Title: TG 15:1_16:1_18:2

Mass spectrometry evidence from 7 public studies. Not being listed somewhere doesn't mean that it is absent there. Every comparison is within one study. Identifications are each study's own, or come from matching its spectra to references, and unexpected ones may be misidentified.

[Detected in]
- liver (Mus musculus) — 2 studies
- Angus cells (Canis lupus familiaris) — 1 study
- CMT27 cells (Canis lupus familiaris) — 1 study
- OSA8 cells (Canis lupus familiaris) — 1 study
- head (Drosophila melanogaster) — 1 study
- adrenal gland (Mus musculus) — 1 study
- ear skin (Mus musculus) — 1 study
- kidney (Mus musculus) — 1 study
- skeletal muscle (Mus musculus) — 1 study
- testis (Mus musculus) — 1 study
- adipose tissue (Mus musculus) — 1 study
- inguinal adipose tissue (Mus musculus) — 1 study
- perigonadal adipose tissue (Mus musculus) — 1 study
- liver tumor (Mus musculus) — 1 study

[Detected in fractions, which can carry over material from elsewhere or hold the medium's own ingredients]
- skeletal muscle, mitochondria (Mus musculus) — 1 study